C8a Complement component C8 alpha chain in Mus musculus

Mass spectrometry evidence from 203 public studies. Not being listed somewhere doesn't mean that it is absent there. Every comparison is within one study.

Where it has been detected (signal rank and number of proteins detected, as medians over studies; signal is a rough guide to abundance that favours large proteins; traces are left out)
synovial fluid | #64 of 2000 (1 study)
ascites | #120 of 1500 (2 studies, 110 to 140)
efferent mesenteric lymph | #66 of 350 (1 study)
blood serum | #71 of 350 (7 studies, 28 to 140)
afferent mesenteric lymph | #80 of 330 (1 study)
blood plasma | #92 of 440 (19 studies, middle half 74 to 160)
bronchoalveolar lavage fluid | #270 of 1900 (2 studies, 200 to 340)
blood plasma (Mus musculus with Candida albicans) | #190 of 450 (1 study)
cerebrospinal fluid | #290 of 900 (8 studies, middle half 180 to 400)
urine | #400 of 1200 (2 studies, 290 to 510)
feces (microbial community with Mus musculus) | #360 of 750 (1 study)
diaphragm | #1300 of 6100 (1 study)
hepatocytes | #1400 of 7600 (3 studies, 810 to 4900)
cecal contents (microbial community with Mus musculus) | #710 of 1800 (1 study)
aortic arch | #730 of 1700 (1 study)
adipose tissue | #1500 of 6500 (1 study)
heart left ventricle | #1300 of 5000 (3 studies, 1200 to 1600)
gonadal white adipose tissue | #680 of 1000 (1 study)
bloodstream-form parasites (Trypanosoma brucei brucei with Mus musculus) | #1500 of 5300 (1 study)
subcutaneous white adipose tissue | #1700 of 6100 (3 studies, 970 to 1700)
sciatic nerve | #1700 of 6400 (5 studies, 1100 to 3100)
tendon | #1200 of 3000 (2 studies, 620 to 1800)
visceral adipose tissue | #1800 of 6300 (2 studies, 1400 to 2200)
subcutaneous adipose tissue | #1800 of 6200 (2 studies, 1500 to 2200)
gonadal adipose tissue | #2000 of 6400 (1 study)
brown adipose tissue | #1700 of 4700 (8 studies, middle half 1500 to 2900)
liver | #1800 of 5100 (73 studies, middle half 1300 to 2100)
heart | #1600 of 4200 (17 studies, middle half 1300 to 2100)
saliva | #1400 of 2700 (1 study)
glomerulus | #2300 of 7400 (2 studies, 2100 to 2400)
neuroblastoma tumor | #2500 of 8200 (2 studies, 1600 to 3400)
epididymal white adipose tissue | #1900 of 4800 (5 studies, 580 to 4100)
heart infarct border zone | #1500 of 2900 (1 study)
left atrium | #2200 of 5300 (2 studies, 870 to 3400)
right atrium | #2300 of 5500 (2 studies, 810 to 3700)
kidney glomerulus | #2900 of 8800 (1 study)
left ventricle | #2200 of 4900 (4 studies, 560 to 3100)
right ventricle | #2300 of 5000 (2 studies, 1300 to 3200)
thoracic aorta | #2900 of 7900 (1 study)
muscle | #2100 of 3500 (1 study)
aorta | #2300 of 4200 (2 studies, 1600 to 3100)
lung | #3000 of 6600 (8 studies, middle half 2400 to 3800)
dorsal root ganglion | #3500 of 8800 (2 studies, 3100 to 3900)
kidney | #3000 of 5800 (8 studies, middle half 2500 to 3400)
paw skin | #3300 of 6900 (2 studies, 2800 to 3700)
skeletal muscle | #2400 of 3600 (1 study)
glomeruli | #4400 of 9700 (1 study)
colon epithelial cells | #4000 of 7700 (1 study)
bone marrow | #4000 of 7600 (2 studies, 3900 to 4000)
pancreas | #4100 of 7400 (2 studies, 3700 to 4500)
small intestine | #4000 of 6900 (1 study)
brain | #4500 of 8300 (2 studies, 3700 to 5200)
stomach | #4200 of 7100 (1 study)
spleen | #4700 of 8100 (3 studies, 4000 to 5200)
thymus | #4800 of 7900 (2 studies, 4200 to 5400)
testis | #5100 of 8400 (3 studies, 3400 to 5800)
colon | #5200 of 8200 (2 studies, 4900 to 5400)
large intestine | #5100 of 7300 (1 study)

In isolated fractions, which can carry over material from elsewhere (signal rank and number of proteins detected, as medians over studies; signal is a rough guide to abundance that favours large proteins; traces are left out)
blood serum, glycoprotein enrichment | #43 of 600 (1 study)
blood serum, depleted of abundant proteins | #150 of 760 (4 studies, 79 to 260)
blood plasma, extracellular vesicles | #330 of 1700 (2 studies, 290 to 370)
liver, post-nuclear supernatant | #580 of 3800 (1 study)
heart left ventricle, soluble fraction | #820 of 3800 (1 study)
liver, mitochondria | #790 of 2700 (1 study)

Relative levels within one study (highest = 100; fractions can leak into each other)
right atrium 100, left atrium 94, right ventricle 53, left ventricle 44
liver 100, kidney 35, brain 14
liver 100, kidney 69, brain 26
subcutaneous white adipose tissue 100, heart 84, liver 82, gonadal adipose tissue 70, down to brain 11
sciatic nerve 100, dorsal root ganglion 50, paw skin 39

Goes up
aorta segments of adult male Apoe-/- mice; angiotensin II infusion vs saline: 2.2x (n=48)
blood plasma of aged female C57BL/6J mice; HFpEF model (high-fat diet plus angiotensin II, vehicle) vs sham control on chow: 7.9x (n=6)
small-protein-enriched blood plasma of male C57BL/6J mice; cold (5 °C) vs thermoneutral (30 °C), 3 weeks: 1.9x (n=8)
kidney of adult mice; unilateral ureteral obstruction vs sham operation: 12x (n=5)
kidney of male mice; ischemia-reperfusion injury vs sham, both on methionine-deprived diet: 1.6x (n=3)
kidney of mice with hepatocyte-specific Uox deletion and control mice; liver-specific Uox knockout vs control: 1.6x (n=6)
mitochondria isolated from liver of adult C3H/HeJ mice; DEN-induced tumor vs saline-treated liver: 2x (n=8)
mitochondria isolated from liver of adult C3H/HeJ mice; DEN-induced tumor vs nontumor tissue of DEN-treated mice: 1.6x (n=9)
livers of adult female mice after 24 h fasting; hepatocyte Tsc1 knockout with RagA GTP vs wild type: 1.6x (n=4)
whole lung of C57BL/6 mice; old (24 months) vs young (3 months): quantified only in old (n=4)
lung of adult C57BL/6J mice; bleomycin (21 days) vs PBS, in wild type: 1.7x (n=3)
pancreas of mice; cerulein-induced acute pancreatitis vs sham: 3.2x (n=6)
right ventricle of mice; Pkp2 conditional knockout vs control: 1.5x (n=5)
skin of mice; skin incision vs sham: 4x (n=3)
tears of adult female mice; corneal abrasion (18 h) vs basal, in Pax6+/- mutant mice: quantified only in Female mutant abraded (n=5)

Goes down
blood plasma of haptoglobin-knockout mice; 12 days after Trypanosoma brucei brucei infection vs before infection, in haptoglobin-knockout mice: 2.1x (n=3)
serum of adult male DBA/2 mice; malaria-associated ARDS at 7 days post-infection vs uninfected control: 2x (n=4)
serum of adult male DBA/2 mice; malaria-associated ARDS at 9 days post-infection vs uninfected control: 3.4x (n=4)
DTT/ACN-treated serum of adult male DBA/2 mice; malaria-associated ARDS at 7 days post-infection vs uninfected control: 5.8x (n=4)
DTT/ACN-treated serum of adult male DBA/2 mice; malaria-associated ARDS at 9 days post-infection vs uninfected control: 5.1x (n=4); this study has 2 more such comparisons
blood serum of adult male C57BL/6JCrl mice; adenine-induced chronic kidney disease vs control diet, both vehicle-treated: 2.3x (n=5)
interscapular brown adipose tissue of mice; high-fat diet vs normal chow diet: 2.4x (n=4)
brown adipose tissue of adult male C57BL/6J mice; diet-induced obesity (high-fat diet) vs normal chow control: 1.8x (n=6)
primary hepatocytes isolated from mouse liver, cultured; Lrrc58 siRNA B vs scramble siRNA: 1.3x (n=5)
inguinal white adipose tissue of adult male C57BL/6J mice; high-fat diet-induced obesity vs chow-fed control: 1.9x (n=5)
kidney of male mice; methionine-deprived diet vs control diet, both after ischemia-reperfusion injury: 1.6x (n=3)
left ventricle of male C57BL/6J mice; old (20 months) vs young (3 months): 2x (n=5)
liver of mice; Coasy ASO vs control ASO, both on CDAHFD: 1.6x (n=6)
liver of mice fed a choline-deficient, L-amino acid-defined, high-fat diet; CGI-58 ASO vs control ASO, both on CDAHFD: 1.6x (n=6)
liver of aged male C57BL/6J mice; polypharmacy vs untreated control: 1.7x (n=8)
liver of mice; liver-specific Lonp1 knockout vs wild type: 16x (n=3)
liver of male C57BL/6J mice; cold (5 °C) vs thermoneutral (30 °C), 3 weeks: 1.6x (n=8)
liver of mice; long-acting glucagon analogue vs vehicle, chow diet: 3x (n=4)
liver of mice; high-fat diet vs normal chow diet: 1.7x (n=8)
lung of adult C57BL/6J mice; Adh5 knockout vs wild type, both bleomycin-treated: 1.7x (n=3)
paw skin (dermis and epidermis) of C57BL/6J mice; 14-week-old vs 4-week-old females: 1.7x (n=4)
back skin of adult mice; zileuton vs vehicle gel, both with imiquimod: quantified only in IMQ + vehicle (n=6)
subcutaneous white adipose tissue of adult male C57BL/6 mice; high-fat diet vs control diet: 2.5x (n=6)

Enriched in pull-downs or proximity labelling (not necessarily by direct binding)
streptavidin pull-downs of blood plasma from mice with hepatocyte-targeted AAV-TBG TurboID; ER-targeted TurboID vs control AAV: 10x (n=3)
streptavidin pull-downs of blood plasma from mice with hepatocyte-targeted AAV-TBG TurboID; membrane-tethered TurboID vs control AAV: 8.5x (n=3)

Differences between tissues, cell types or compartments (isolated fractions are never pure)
Mus musculus; dorsal spinal cord vs dorsal root ganglia: quantified only in DRG (n=6)
Mus musculus; kidney vs brain: 2.5x higher (n=2)
Mus musculus; kidney vs brain: 2.6x higher (n=2)
heart tissue of mice; left atrium vs left ventricle: 2x higher (n=3)
hepatocytes sorted by CD73 and E-cadherin from mouse liver; lobule layer 8 vs lobule layer 1: 2.9x higher (n=5)
Mus musculus; liver vs brain: 7.3x higher (n=2)
Mus musculus; liver vs brain: 3.8x higher (n=2)
Mus musculus nuclear extract; lung vs liver, ZT7: 1.9x higher (n=3)
heart tissue of mice; right atrium vs right ventricle: 1.9x higher (n=3)
soleus muscle of mice, dissected into parts; tendon vs central muscle: 3.7x higher (n=4)
soleus muscle of mice, dissected into parts; tendon vs muscle-tendon junction: quantified only in tendon (n=4)